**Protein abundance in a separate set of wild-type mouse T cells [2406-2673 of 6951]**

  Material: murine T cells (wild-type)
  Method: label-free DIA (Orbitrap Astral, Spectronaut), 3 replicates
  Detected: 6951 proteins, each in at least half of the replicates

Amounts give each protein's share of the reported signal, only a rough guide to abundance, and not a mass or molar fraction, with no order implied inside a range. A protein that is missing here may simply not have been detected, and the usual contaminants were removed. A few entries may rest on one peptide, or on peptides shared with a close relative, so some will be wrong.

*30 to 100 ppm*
Gene	Protein
Abitram	Protein Abitram
Acadm	Medium-chain specific acyl-CoA dehydrogenase, mitochondrial
Acbd3	Golgi resident protein GCP60
Acp6	Lysophosphatidic acid phosphatase type 6
Actn1	Alpha-actinin-1
Adprs	ADP-ribosylhydrolase ARH3
Afg2a	ATPase family gene 2 protein homolog A
Agap2	Arf-GAP with GTPase, ANK repeat and PH domain-containing protein 2
Akr1c13	Aldo-keto reductase family 1 member C13
Akr7a2	Aflatoxin B1 aldehyde reductase member 2
Alg5	Dolichyl-phosphate beta-glucosyltransferase
Ankzf1	tRNA endonuclease ANKZF1
Ap1g2	AP-1 complex subunit gamma-like 2
Ap1s1	AP-1 complex subunit sigma-1A
Ap3s1	AP-3 complex subunit sigma-1
Apool	MICOS complex subunit Mic27
Arfgap1	ADP-ribosylation factor GTPase-activating protein 1
Arhgap15	Rho GTPase-activating protein 15
Arhgap25	Rho GTPase-activating protein 25
Arhgef18	Rho guanine nucleotide exchange factor 18
Arl2	ADP-ribosylation factor-like protein 2
Arl6ip4	ADP-ribosylation factor-like protein 6-interacting protein 4
Arl8b	ADP-ribosylation factor-like protein 8B
Armc10	Armadillo repeat-containing protein 10
Ash2l	Set1/Ash2 histone methyltransferase complex subunit ASH2
Atad3a	ATPase family AAA domain-containing protein 3A
Atg7	Ubiquitin-like modifier-activating enzyme ATG7
Atl3	Atlastin-3
Atp2b4	Plasma membrane calcium-transporting ATPase 4
Atp6v0d1	V-type proton ATPase subunit d 1
Auh	Methylglutaconyl-CoA hydratase, mitochondrial
Aurkb	Aurora kinase B
B4galt5	Beta-1,4-galactosyltransferase 5
Bacc1	BPTF-associated chromatin complex component 1
Bcap29	B-cell receptor-associated protein 29
Bnip1	Vesicle transport protein SEC20
Bola1	BolA-like protein 1
Brcc3	Lys-63-specific deubiquitinase BRCC36
Ccnh	Cyclin-H
Cdc16	Cell division cycle protein 16 homolog
Cdc40	Pre-mRNA-processing factor 17
Cdc73	Parafibromin
Cdkn1a	Cyclin-dependent kinase inhibitor 1
Cep170	Centrosomal protein of 170 kDa
Cert1	Ceramide transfer protein
Chaf1b	Chromatin assembly factor 1 subunit B
Chmp1b1	Charged multivesicular body protein 1B1
Chtop	Chromatin target of PRMT1 protein
Ciao1	Probable cytosolic iron-sulfur protein assembly protein CIAO1
Cmss1	Protein CMSS1
Cnn3	Calponin-3
Cnp	2',3'-cyclic-nucleotide 3'-phosphodiesterase
Cog7	Conserved oligomeric Golgi complex subunit 7
Colgalt1	Procollagen galactosyltransferase 1
Coq9	Ubiquinone biosynthesis protein COQ9, mitochondrial
Cox6c	Cytochrome c oxidase subunit 6C
Cul4b	Cullin-4B
Cwc27	Spliceosome-associated protein CWC27 homolog
Cyth4	Cytohesin-4
Dcaf1	DDB1- and CUL4-associated factor 1
Dcaf13	DDB1- and CUL4-associated factor 13
Dcp1a	mRNA-decapping enzyme 1A
Dcun1d1	DCN1-like protein 1
Ddi2	Protein DDI1 homolog 2
Ddx41	Probable ATP-dependent RNA helicase DDX41
Dera	Deoxyribose-phosphate aldolase
Dhcr24	Delta(24)-sterol reductase
Dis3l2	DIS3-like exonuclease 2
Dlg1	Disks large homolog 1
Dnaaf10	Dynein axonemal assembly factor 10
Dnaaf5	Dynein axonemal assembly factor 5
Dpm1	Dolichol-phosphate mannosyltransferase subunit 1
Dpm3	Dolichol-phosphate mannosyltransferase subunit 3
Drap1	Dr1-associated corepressor
Dtd1	D-aminoacyl-tRNA deacylase 1
Dtx3l	E3 ubiquitin-protein ligase DTX3L
Dus3l	tRNA-dihydrouridine(47) synthase [NAD(P)(+)]-like
Eed	Polycomb protein EED
Eef1akmt1	EEF1A lysine methyltransferase 1
Ehd4	EH domain-containing protein 4
Eif2b2	Translation initiation factor eIF2B subunit beta
Eif2d	Eukaryotic translation initiation factor 2D
Elf1	ETS-related transcription factor Elf-1
Elp2	Elongator complex protein 2
Emc8	ER membrane protein complex subunit 8
Eml3	Echinoderm microtubule-associated protein-like 3
Eml6	Echinoderm microtubule-associated protein-like 6
Ergic1	Endoplasmic reticulum-Golgi intermediate compartment protein 1
Fam133b	Protein FAM133B
Gabpb1	GA-binding protein subunit beta-1
Galnt1	Polypeptide N-acetylgalactosaminyltransferase 1
Galnt7	N-acetylgalactosaminyltransferase 7
Gatd1	Glutamine amidotransferase-like class 1 domain-containing protein 1
Gclm	Glutamate--cysteine ligase regulatory subunit
Gins4	DNA replication complex GINS protein SLD5
Gss	Glutathione synthetase
Gtse1	G2 and S phase-expressed protein 1
Gyg1	Glycogenin-1
H2-T23	H-2 class I histocompatibility antigen, D-37 alpha chain
Haus1	HAUS augmin-like complex subunit 1
Hdac6	Protein deacetylase HDAC6
Hdhd2	Haloacid dehalogenase-like hydrolase domain-containing protein 2
Heatr3	HEAT repeat-containing protein 3
Hsdl2	Hydroxysteroid dehydrogenase-like protein 2
Hspa2	Heat shock-related 70 kDa protein 2
Hycc1	Hyccin
Ikbkg	NF-kappa-B essential modulator
Inpp5k	Inositol polyphosphate 5-phosphatase K
IntS13	Integrator complex subunit 13
Ints9	Integrator complex subunit 9
Irf2bp2	Interferon regulatory factor 2-binding protein 2
Irf3	Interferon regulatory factor 3
Irgm1	Immunity-related GTPase family M protein 1
Itgav	Integrin alpha-V
Itgb3	Integrin beta-3
Kcmf1	E3 ubiquitin-protein ligase KCMF1
Kdm3b	Lysine-specific demethylase 3B
Kgd4	Alpha-ketoglutarate dehydrogenase component 4
Kif20a	Kinesin-like protein KIF20A
Kpna6	Importin subunit alpha-7
Lamtor1	Ragulator complex protein LAMTOR1
Letm1	Mitochondrial proton/calcium exchanger protein
Lnpk	Endoplasmic reticulum junction formation protein lunapark
Lrba	Lipopolysaccharide-responsive and beige-like anchor protein
Lrch3	DISP complex protein LRCH3
Lrpprc	Leucine-rich PPR motif-containing protein, mitochondrial
Lrrc8c	Volume-regulated anion channel subunit LRRC8C
Lsg1	Large subunit GTPase 1 homolog
Lyar	Cell growth-regulating nucleolar protein
Mad1l1	Mitotic spindle assembly checkpoint protein MAD1
Man1a1	Mannosyl-oligosaccharide 1,2-alpha-mannosidase IA
Map2k3	Dual specificity mitogen-activated protein kinase kinase 3
Map7d1	MAP7 domain-containing protein 1
Med15	Mediator of RNA polymerase II transcription subunit 15
Mettl16	RNA N(6)-adenosine-methyltransferase METTL16
Mkrn2	E3 ubiquitin-protein ligase makorin-2
Mms19	MMS19 nucleotide excision repair protein homolog
Mob3a	MOB kinase activator 3A
Mrpl50	Large ribosomal subunit protein mL50
Mrps23	Small ribosomal subunit protein mS23
Mrps5	Small ribosomal subunit protein uS5m
Msra	Mitochondrial peptide methionine sulfoxide reductase
Myo6	Unconventional myosin-VI
Naa30	N-alpha-acetyltransferase 30
Nbn	Nibrin
Ncapg2	Condensin-2 complex subunit G2
Ncaph2	Condensin-2 complex subunit H2
Nckap1	Nck-associated protein 1
Ndrg3	Protein NDRG3
Ndufa2	NADH dehydrogenase [ubiquinone] 1 alpha subcomplex subunit 2
Ndufs3	NADH dehydrogenase [ubiquinone] iron-sulfur protein 3, mitochondrial
Nek9	Serine/threonine-protein kinase Nek9
Nenf	Neudesin
Nisch	Nischarin
Nit1	Deaminated glutathione amidase
Nmt2	Glycylpeptide N-tetradecanoyltransferase 2
Noc3l	Nucleolar complex protein 3 homolog
Nol8	Nucleolar protein 8
Nol9	Polynucleotide 5'-hydroxyl-kinase NOL9
Nrbp1	Nuclear receptor-binding protein
Oard1	ADP-ribose glycohydrolase OARD1
Otulin	Ubiquitin thioesterase otulin
Paf1	RNA polymerase II-associated factor 1 homolog
Paip2	Polyadenylate-binding protein-interacting protein 2
Pak1ip1	p21-activated protein kinase-interacting protein 1
Palb2	Partner and localizer of BRCA2
Pals2	Protein PALS2
Pdcd11	Protein RRP5 homolog
Pdhx	Pyruvate dehydrogenase protein X component, mitochondrial
Pgrmc1	Membrane-associated progesterone receptor component 1
Pja1	E3 ubiquitin-protein ligase Praja-1
Plek	Pleckstrin
Plin2	Perilipin-2
Pole3	DNA polymerase epsilon subunit 3
Polr2f	DNA-directed RNA polymerases I, II, and III subunit RPABC2
Polr2h	DNA-directed RNA polymerases I, II, and III subunit RPABC3
Polr2i	DNA-directed RNA polymerase II subunit RPB9
Ppil4	Peptidyl-prolyl cis-trans isomerase-like 4
Prkaa1	5'-AMP-activated protein kinase catalytic subunit alpha-1
Prkcb	Protein kinase C beta type
Prkch	Protein kinase C eta type
Psme4	Proteasome activator complex subunit 4
Psmg2	Proteasome assembly chaperone 2
Ptpn1	Tyrosine-protein phosphatase non-receptor type 1
Pus1	Pseudouridylate synthase 1 homolog
Pxn	Paxillin
Qrich1	Transcriptional regulator QRICH1
Qtrt1	Queuine tRNA-ribosyltransferase catalytic subunit 1
Rab4b	Ras-related protein Rab-4B
Rabgap1	Rab GTPase-activating protein 1
Ramac	RNA guanine-N7 methyltransferase activating subunit
Ranbp10	Ran-binding protein 10
Rassf2	Ras association domain-containing protein 2
Rcn2	Reticulocalbin-2
Ric8a	Chaperone Ric-8A
Rida	2-iminobutanoate/2-iminopropanoate deaminase
Rnf20	E3 ubiquitin-protein ligase BRE1A
Rps19bp1	Active regulator of SIRT1
Rrp1	Ribosomal RNA processing protein 1 homolog A
Rtn3	Reticulon-3
Rtn4	Reticulon-4
Sbf1	Myotubularin-related protein 5
Scaf4	SR-related and CTD-associated factor 4
Sec24a	Protein transport protein Sec24A
Sec63	Translocation protein SEC63 homolog
Sh3glb2	Endophilin-B2
Sin3a	Paired amphipathic helix protein Sin3a
Sirt2	NAD-dependent protein deacetylase sirtuin-2
Skap1	Src kinase-associated phosphoprotein 1
Slamf7	SLAM family member 7
Slc16a1	Monocarboxylate transporter 1
Slc25a12	Electrogenic aspartate/glutamate antiporter SLC25A12, mitochondrial
Slc25a13	Electrogenic aspartate/glutamate antiporter SLC25A13, mitochondrial
Slc29a1	Equilibrative nucleoside transporter 1
Sltm	SAFB-like transcription modulator
Slu7	Pre-mRNA-splicing factor SLU7
Smap1	Stromal membrane-associated protein 1
Snx27	Sorting nexin-27
Snx9	Sorting nexin-9
Spcs1	Signal peptidase complex subunit 1
Ssr3	Translocon-associated protein subunit gamma
St6gal1	Beta-galactoside alpha-2,6-sialyltransferase 1
Stx7	Syntaxin-7
Sun2	SUN domain-containing protein 2
Tbcel	Tubulin-specific chaperone cofactor E-like protein
Tfam	Transcription factor A, mitochondrial
Thg1l	Probable tRNA(His) guanylyltransferase
Thoc6	THO complex subunit 6 homolog
Thumpd3	tRNA (guanine(6)-N(2))-methyltransferase THUMP3
Timm10	Mitochondrial import inner membrane translocase subunit Tim10
Timm50	Mitochondrial import inner membrane translocase subunit TIM50
Tma7	Translation machinery-associated protein 7
Tmem214	Transmembrane protein 214
Tnpo2	Transportin-2
Top1	DNA topoisomerase 1
Trappc6b	Trafficking protein particle complex subunit 6B
Trim33	E3 ubiquitin-protein ligase TRIM33
Trpm6	Transient receptor potential cation channel subfamily M member 6
Tssc4	U5 small nuclear ribonucleoprotein TSSC4
Tubgcp3	Gamma-tubulin complex component 3
Tut1	Speckle targeted PIP5K1A-regulated poly(A) polymerase
Txnl4a	Thioredoxin-like protein 4A
Txnrd2	Thioredoxin reductase 2, mitochondrial
Ubash3b	Ubiquitin-associated and SH3 domain-containing protein B
Ube2g1	Ubiquitin-conjugating enzyme E2 G1
Ube2q1	Ubiquitin-conjugating enzyme E2 Q1
Ubl5	Ubiquitin-like protein 5
Uck2	Uridine-cytidine kinase 2
Ufl1	E3 UFM1-protein ligase 1
Uhrf2	E3 ubiquitin-protein ligase UHRF2
Unc13d	Protein unc-13 homolog D
Uqcrfs1	Cytochrome b-c1 complex subunit Rieske, mitochondrial
Usp22	Ubiquitin carboxyl-terminal hydrolase 22
Usp25	Ubiquitin carboxyl-terminal hydrolase 25
Utp14a	U3 small nucleolar RNA-associated protein 14 homolog A
Utp6	U3 small nucleolar RNA-associated protein 6 homolog
Vcl	Vinculin
Vcpip1	Deubiquitinating protein VCPIP1
Vps4a	Vacuolar protein sorting-associated protein 4A
Vti1b	Vesicle transport through interaction with t-SNAREs homolog 1B
Washc1	WASH complex subunit 1
Washc2	WASH complex subunit 2
Wiz	Protein Wiz
Xpo4	Exportin-4
Yipf4	Protein YIPF4
Ylpm1	YLP motif-containing protein 1
Zc3hc1	Zinc finger C3HC-type protein 1
Znf622	Cytoplasmic 60S subunit biogenesis factor ZNF622